TDRD7 Tudor domain containing 7, Chlorocebus sabaeus

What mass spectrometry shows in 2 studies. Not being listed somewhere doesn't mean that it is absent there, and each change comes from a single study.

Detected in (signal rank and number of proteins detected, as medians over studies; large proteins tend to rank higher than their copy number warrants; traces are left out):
- Vero E6 cells (Chlorocebus sabaeus with Severe acute respiratory syndrome coronavirus 2) — no. 3200 of 6100 (1 study)
- Vero E6 cells — no. 3500 of 6100 (1 study)
- COS-7 cells — no. 4900 of 7900 (1 study)